**Peroxidasin homolog (Pxdn) in Mus musculus**

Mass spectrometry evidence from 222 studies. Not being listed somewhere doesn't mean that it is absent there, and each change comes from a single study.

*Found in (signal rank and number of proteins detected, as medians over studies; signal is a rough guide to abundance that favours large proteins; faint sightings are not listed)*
  amniotic fluid [rank 48 of 530 (1 study)]
  nucleus pulposus [rank 280 of 4300 (1 study)]
  podocytes [rank 660 of 7400 (1 study)]
  somites [rank 740 of 7500 (1 study)]
  NSC-34 cells [rank 700 of 6300 (1 study)]
  anterior presomitic mesoderm [rank 770 of 7500 (1 study)]
  blood plasma [rank 470 of 2400 (1 study)]
  posterior presomitic mesoderm [rank 880 of 7400 (1 study)]
  embryo head [rank 890 of 7400 (1 study)]
  cardiac outflow tract [rank 840 of 6200 (1 study)]
  E0771 cells [rank 950 of 6000 (1 study)]
  head [rank 950 of 5800 (1 study)]
  NCU10K cells [rank 760 of 3600 (1 study)]
  ML-1 cells [rank 1100 of 7000 (1 study)]
  embryo [rank 1000 of 5700 (1 study)]
  epididymal white adipose tissue [rank 1000 of 5500 (4 studies, 500 to 2000)]
  orthotopic ovarian tumor [rank 470 of 930 (1 study)]
  fibroblasts [rank 1500 of 7900 (1 study)]
  spinal cord neural stem cells [rank 1400 of 5400 (1 study)]
  liver endothelial cells [rank 1200 of 4100 (1 study)]
  glomerulus [rank 1500 of 6100 (3 studies, 1400 to 1700)]
  heart left ventricle [rank 1400 of 5000 (3 studies, 700 to 1400)]
  EpH4 cells [rank 850 of 1800 (1 study)]
  retinal progenitor cells [rank 1400 of 4700 (1 study)]
  lung fibroblasts [rank 1800 of 7100 (1 study)]
  ovary [rank 1800 of 6900 (2 studies, 1500 to 2100)]
  primary neurons [rank 2300 of 9200 (1 study)]
  gonadal white adipocytes [rank 2100 of 7600 (1 study)]
  diaphragm [rank 2000 of 6100 (1 study)]
  neuroblastoma tumor [rank 2400 of 8200 (2 studies, 2300 to 2400)]
  cortical astrocytes [rank 2100 of 6500 (1 study)]
  lung [rank 2100 of 6000 (16 studies, middle half 1700 to 2900)]
  adipose tissue [rank 2200 of 6500 (1 study)]
  visceral adipose tissue [rank 2200 of 6300 (2 studies, 1900 to 2400)]
  bEnd.3 cells [rank 2000 of 5300 (2 studies, 1900 to 2100)]
  Neuro-2a cells [rank 2300 of 6900 (3 studies, 2100 to 3000)]
  MIN6 cells [rank 2600 of 8300 (1 study)]
  subcutaneous adipose tissue [rank 2300 of 6200 (2 studies, 2100 to 2500)]
  lens [rank 1600 of 3100 (2 studies, 1200 to 2000)]
  tenocytes [rank 2300 of 6200 (1 study)]
  jejunum [rank 2200 of 5400 (3 studies, 1800 to 4400)]
  heart [rank 2000 of 4700 (20 studies, middle half 1500 to 2500)]
  embryonic fibroblasts [rank 2400 of 6400 (20 studies, middle half 2000 to 2800)]
  thoracic aorta [rank 2700 of 7900 (1 study)]
  skeletal muscle [rank 2200 of 5100 (4 studies, 1300 to 2800)]
  cerebrospinal fluid [rank 1400 of 2200 (1 study)]
  tail tendon [rank 1500 of 2300 (1 study)]
  forepaw [rank 1800 of 3500 (1 study)]
  colon [rank 2800 of 8200 (4 studies, 1600 to 4400)]
  back skin [rank 1900 of 3600 (1 study)]
  brown adipose tissue [rank 2400 of 6000 (5 studies, 2300 to 3900)]
  skin [rank 2400 of 5500 (2 studies, 1300 to 3500)]
  sciatic nerve [rank 2600 of 6400 (5 studies, 660 to 3400)]
  reprogrammed hepatocytes [rank 2000 of 3800 (1 study)]
  lung tumor [rank 2400 of 5500 (1 study)]
  skin fibroblasts [rank 2400 of 5400 (1 study)]
  C2C12 myotubes [rank 2500 of 5400 (2 studies, 2200 to 2800)]
  mIMCD-3 cells [rank 2400 of 5100 (2 studies, 1800 to 3000)]
  liver sinusoidal endothelial cells [rank 2700 of 6500 (1 study)]
  blood myeloid cells [rank 2600 of 6000 (1 study)]
  LM3 cells [rank 2600 of 5800 (1 study)]
  colon epithelial cells [rank 2400 of 4700 (1 study)]
  lung adenocarcinoma cells [rank 2600 of 5500 (1 study)]
  mini-oocytes [rank 2800 of 6000 (1 study)]
  right atrium [rank 2700 of 5500 (2 studies, 2400 to 3000)]
  right ventricle [rank 2500 of 4900 (3 studies, 1800 to 2800)]
  tibialis anterior muscle [rank 2000 of 3000 (1 study)]
  left ventricle [rank 2600 of 4800 (5 studies, 840 to 3600)]
  kidney [rank 3000 of 6300 (10 studies, middle half 2500 to 3300)]
  aorta [rank 2600 of 4600 (2 studies, 2400 to 2700)]
  MEF cells [rank 2800 of 5100 (1 study)]
  testis [rank 3700 of 8900 (2 studies, 3600 to 3800)]
  liver [rank 3200 of 6900 (12 studies, middle half 2300 to 4500)]
  left atrium [rank 2900 of 5300 (2 studies, 2600 to 3200)]
  NIH-3T3 cells [rank 3200 of 6200 (4 studies, 2400 to 4200)]
  embryonic stem cells [rank 2800 of 4900 (3 studies, 2200 to 3100)]
  gastruloids [rank 3000 of 5500 (1 study)]
  subcutaneous white adipose tissue [rank 3200 of 6100 (3 studies, 2800 to 4200)]
  neural stem cells [rank 3300 of 6000 (2 studies, 1500 to 5100)]
  soleus muscle [rank 2800 of 4200 (1 study)]
  kidney glomerulus [rank 4000 of 8800 (1 study)]
  primary myoblasts [rank 2800 of 4100 (1 study)]
  N9 microglia [rank 3500 of 6300 (1 study)]
  spleen [rank 4000 of 8100 (5 studies, 3900 to 4900)]
  ileum [rank 3500 of 6100 (1 study)]
  glomeruli [rank 4500 of 9700 (1 study)]
  small intestine [rank 3800 of 6900 (1 study)]
  gonadal adipose tissue [rank 3800 of 6400 (1 study)]
  spermatocytes [rank 4000 of 7000 (1 study)]
  stomach [rank 4200 of 7700 (3 studies, 2700 to 4700)]
  calvarial osteoblasts [rank 3300 of 4800 (1 study)]
  distal colon [rank 3900 of 6000 (1 study)]
  cortical neurons [rank 4600 of 8600 (1 study)]
  kidney tubules [rank 4100 of 6600 (1 study)]
  spermatogonia [rank 4400 of 7300 (1 study)]
  dorsal root ganglion [rank 4800 of 8800 (2 studies, 4700 to 5000)]
  proximal colon [rank 4000 of 5900 (1 study)]
  pancreas [rank 4600 of 7400 (2 studies, 4500 to 4800)]
  intestine [rank 4900 of 8000 (1 study)]
  striatum [rank 5500 of 8800 (1 study)]
  brain [rank 6500 of 9900 (1 study)]

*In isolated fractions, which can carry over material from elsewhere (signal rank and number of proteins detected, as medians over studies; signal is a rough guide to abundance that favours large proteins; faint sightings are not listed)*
  dermal microvascular endothelial cells, extracellular vesicles [rank 21 of 3300 (1 study)]
  Engelbreth-Holm-Swarm sarcoma, extracellular matrix [rank 17 of 1600 (1 study)]
  pancreatic cancer cells, culture medium [rank 25 of 2800 (1 study)]
  SCLC cells, extracellular vesicles [rank 24 of 2300 (1 study)]
  reprogrammed hepatocytes, culture medium [rank 22 of 1700 (1 study)]
  8661 pancreatic cancer cells, culture medium [rank 31 of 2600 (1 study)]
  Matrigel, extracellular matrix [rank 18 of 460 (1 study)]
  brain endothelial cells, culture medium [rank 66 of 2000 (1 study)]
  pancreatic ductal adenocarcinoma cells, integrin adhesion complexes [rank 32 of 420 (1 study)]
  MC38 cells, culture medium [rank 100 of 1800 (1 study)]
  embryonic fibroblasts, culture medium [rank 160 of 2300 (2 studies, 110 to 200)]
  pancreatic cancer cell lines, culture medium [rank 86 of 650 (1 study)]
  9091 pancreatic cancer cells, culture medium [rank 180 of 2700 (1 study)]
  3T3-J2 fibroblasts, culture medium [rank 150 of 1100 (1 study)]
  brain endothelial cells, extracellular vesicles [rank 350 of 4900 (1 study)]
  dermal fibroblasts, culture medium [rank 170 of 1200 (2 studies, 78 to 260)]
  C2C12 myotubes, culture medium [rank 200 of 1200 (1 study)]
  heart, membranes [rank 460 of 4900 (1 study)]
  astrocytes, culture medium [rank 430 of 3400 (1 study)]
  Melan-a cells, culture medium [rank 230 of 850 (1 study)]
  placenta, extracellular vesicles [rank 310 of 1200 (1 study)]
  heart left ventricle, soluble fraction [rank 690 of 3800 (1 study)]
  pancreas, soluble fraction [rank 1000 of 4000 (1 study)]
  small intestinal epithelial cells, membranes [rank 1800 of 6400 (1 study)]

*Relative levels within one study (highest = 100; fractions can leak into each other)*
  kidney 100, liver 52, brain 30
  sciatic nerve 100, dorsal root ganglion 58, paw skin 44
  fractions of neural stem cells: nucleus 100, whole 67, cytosol 45
  fractions of 4T1 cells: small extracellular vesicles 100, motile vesicles 17, 2800 g pellet 9, large extracellular vesicles 5, down to blebbisomes 5

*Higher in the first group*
  low-quality vs standard-quality feeder layer, medium at 6 h — conditioned medium of lethally irradiated mouse 3T3-J2 fibroblast feeder cells — 2.1× (n=3)
  low-quality vs standard-quality feeder layer, medium at 16 h — conditioned medium of lethally irradiated mouse 3T3-J2 fibroblast feeder cells — 3× (n=3)
  Compound 27 Elovl1 inhibitor (5 days) vs vehicle — cytoplasmic fraction of bone marrow cells from INR leukemic mice co-cultured with bone marrow endothelial cells — 3.3× (n=3)
  Compound 27 Elovl1 inhibitor (7 days) vs vehicle — membrane fraction of bone marrow cells from INR leukemic mice co-cultured with bone marrow endothelial cells — 3.2× (n=3)
  4 weeks vs 1 week of age — brain of C57BL/6J mice — 9.5× (n=9)
  high-fat diet vs normal chow diet — interscapular brown adipose tissue of mice — 2.5× (n=4)
  T-cadherin siRNA vs control siRNA — C2C12 mouse myotubes — 1.8× (n=4)
  CYLD-deficient vs wild-type, day 3 of reprogramming — mouse embryonic fibroblasts and early iPSC colonies during reprogramming with Yamanaka factors — 2× (n=3)
  CYLD-deficient vs wild-type, day 4 of reprogramming — mouse embryonic fibroblasts and early iPSC colonies during reprogramming with Yamanaka factors — 1.9× (n=3)
  72 h of epiblast-like cell induction vs untreated — mouse embryonic stem cells (E14TG2a) differentiated towards epiblast-like cells — 2.4× (n=4)
  Fbn1 G234D/G234D homozygous mutant vs wild type — secretome of cultured mouse dermal fibroblasts — 1.7× (n=3)
  48 h vs 0 h — mouse embryonic stem cell-derived gastruloids — 1.9× (n=3)
  72 h vs 0 h — mouse embryonic stem cell-derived gastruloids — 1.8× (n=3)
  96 h vs 0 h — mouse embryonic stem cell-derived gastruloids — 2.6× (n=3)
  120 h vs 0 h — mouse embryonic stem cell-derived gastruloids — 3.5× (n=3)
  unilateral ureteral obstruction vs sham operation — kidney of adult mice — quantified only in UUO (n=5)
  liver-specific Uox knockout vs control — kidney of mice with hepatocyte-specific Uox deletion and control mice — 3.2× (n=6)
  CDAHFD vs regular chow — liver of mice — 3.3× (n=6)
  2% cholesterol vs none, both Coasy ASO on CDAHFD — liver of mice — 1.9× (n=6)
  CGI-58 ASO vs control ASO, both on CDAHFD — liver of mice fed a choline-deficient, L-amino acid-defined, high-fat diet — 1.6× (n=6)
  CCl4 vs olive oil control — liver of male C57BL/6 mice — 1.4× (n=3)
  IMT vs vehicle, both on a chow diet — ultrapure mitochondria isolated from liver of adult male C57BL/6N mice on a chow diet — 4.5× (n=3)
  IMT vs vehicle, both on a high-fat diet — ultrapure mitochondria isolated from liver of adult male C57BL/6N mice on a high-fat diet — 3.6× (n=3)
  advanced NASH (fibrotic) vs normal — liver of mice — 2.2× (n=8)
  fast food-mimicking diet vs low-fat diet, both at 22 °C for 24 weeks — liver of adult male mice — 1.8× (n=6)
  postnatal day 5 vs day 2 — oocytes isolated from mouse ovaries — 3.3× (n=6)
  chronic hypoxia vs standard chow diet (normoxia) — right ventricle of adult mice — 1.8× (n=4)
  chronic hypoxia added to high-fat diet and L-NAME vs high-fat diet and L-NAME alone — right ventricle of adult mice — 2× (n=5)
  high-fat diet vs control diet — subcutaneous white adipose tissue of adult male C57BL/6 mice — 3.1× (n=6)
  high-fat diet in low responders vs control diet — subcutaneous white adipose tissue of adult male C57BL/6 mice — 2.7× (n=5)
  female vs male, in young mice — tear fluid of C57BL/6 mice — 1.8× (n=9)
  female vs male, in aged mice — tear fluid of C57BL/6 mice — 2.6× (n=9)
  5% protein vs 20% protein diet, both high-carbohydrate, wild type — white adipose tissue of mice — 1.8× (n=4)

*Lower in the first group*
  50 uM H2O2 for 12 h vs untreated — mouse 661W photoreceptor-derived cells — 1.4× (n=3)
  trametinib plus nintedanib (7 days) vs untreated — secreted proteins in concentrated culture supernatant of mouse 9091 pancreatic cancer cells — 1.9× (n=3)
  1 µM angiotensin II vs control — small extracellular vesicles from mouse brain endothelial cells — 1.6× (n=3)
  Mtch2 siRNA knockdown vs control siRNA — mitochondria isolated from immortalized mouse brown adipocytes differentiated in culture — 2.6× (n=4)
  oxaliplatin (50 uM, 48 h) vs vehicle — cultured dorsal root ganglion explants of adult wild-type mice — 2.8× (n=4)
  oxaliplatin (25 uM, 48 h) vs vehicle — cultured dorsal root ganglion explants of adult wild-type mice — 2.6× (n=4)
  200 nM halofuginone (5 h) vs untreated, in eIF2α S/S cells — mouse embryonic fibroblasts with wild-type eIF2α (S/S) — 1.4× (n=2)
  200 nM halofuginone (5 h) vs untreated, in eIF2α A/A cells — mouse embryonic fibroblasts with non-phosphorylatable eIF2α (S51A, A/A) — 1.3× (n=2)
  Lonp1 siRNA knockdown (48 h) vs non-targeting siRNA — immortalized mouse embryonic fibroblasts — quantified only in control (n=3)
  Clpp knockout plus Lonp1 knockdown vs control — immortalized mouse embryonic fibroblasts — quantified only in control (n=3)
  Lonp1 siRNA knockdown vs non-targeting siRNA, both in Clpp knockout cells — immortalized mouse embryonic fibroblasts — quantified only in CLPP KO (n=3)
  2i + LIF medium vs serum + LIF medium — 46C mouse embryonic stem cells — 2× (n=2)
  medium from Atg7 knockout adipocytes vs medium from wild type adipocytes, both on high-fat diet — medium conditioned for 24 h by gonadal white adipose tissue adipocytes from high-fat-diet-fed mice — 2.6× (n=4)
  heterozygous Chchd10 mutant knock-in vs wild type — heart tissue of mice — 1.3× (n=4)
  Rbm20 P635L knock-in vs wild type — NP-40 soluble fraction of left ventricles of 14-17 week old mice — 1.9× (n=6)
  Rbm20 R636Q knock-in vs wild type — NP-40 soluble fraction of left ventricles of 14-17 week old mice — 1.6× (n=6)
  4 weeks vs 1 week of age — kidney of C57BL/6J mice — 3.1× (n=10)
  ethanol vs untreated, in Bbs4 knockout cells — mouse kidney medullary (KM) cells — quantified only in Bbs4 KO untreated (n=3)
  high-fat diet and L-NAME vs standard chow diet — left ventricle of adult mice — 1.8× (n=5)
  4 weeks vs 1 week of age — liver of C57BL/6J mice — 2× (n=10)
  Mettl9 knockout vs wild type — neural stem cells differentiated in culture from mouse E14 embryonic stem cells — 2.2× (n=3)
  BB94 vs DMSO — conditioned medium of cultured pancreatic cancer cells derived from KPCP mouse tumors — 1.7× (n=3)
  14-week-old vs 4-week-old females — paw skin (dermis and epidermis) of C57BL/6J mice — 1.7× (n=4)
  high-fat diet and L-NAME vs standard chow diet — right ventricle of adult mice — 1.9× (n=4)
  14-week-old vs 4-week-old females — sciatic nerve of C57BL/6J mice — 1.7× (n=3)
  zygotene vs leptotene spermatocytes — sorted male germ cells from mouse testis — 2.6× (n=3)
  early pachytene vs zygotene spermatocytes — sorted male germ cells from mouse testis — 2.2× (n=3)
  early diplotene vs late pachytene spermatocytes — sorted male germ cells from mouse testis — quantified only in Late pachytene (n=3)
  4 weeks vs 1 week of age — spleen of C57BL/6J mice — 2× (n=10)
  corneal abrasion (18 h) vs basal, in Pax6+/+ mice — tears of adult female mice — 1.7× (n=5)

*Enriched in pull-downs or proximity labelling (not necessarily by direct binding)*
  Twinkle-K320E-APEX2 vs empty vector — APEX2 proximity-labelling streptavidin pull-downs from mouse C2C12 myoblasts — 2.9× (n=3)
  ECM enrichment vs non-enriched lysate — lung tissue of mice — quantified only in Lung ECM-enriched (n=6, technical repeats)
  Biotin-pd7SK pull-down vs scrambled Biotin-scr control — streptavidin pull-downs with biotinylated RNA oligonucleotides from lysate of mouse NSC-34 cells — quantified only in 7SK pull-down (n=3)

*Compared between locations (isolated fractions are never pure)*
  MoVes vs small EVs — extracellular vesicles from mouse 4T1 breast cancer cells — 5.4× lower (n=3)
  MoVes vs large EVs — extracellular vesicles from mouse 4T1 breast cancer cells — 2.9× higher (n=3)
  distal vs proximal colon epithelium — Mus musculus — 1.7× higher (n=4)
  BFP-positive vs reporter-negative cells — FACS-sorted cells from mouse embryonic stem cell-derived gastruloids — 7.4× lower (n=3)
  RFP-positive vs reporter-negative cells — FACS-sorted cells from mouse embryonic stem cell-derived gastruloids — 1.8× higher (n=3)
  kidney vs brain — Mus musculus — 3.2× higher (n=2)
  liver vs brain — Mus musculus — 1.7× higher (n=2)
  lung vs liver, ZT7 — Mus musculus nuclear extract — 3.5× higher (n=3)
  lung vs liver, ZT10 — Mus musculus nuclear extract — 11× higher (n=3)
  nucleus vs cytosol — mouse neural stem cells — 2.2× higher (n=4)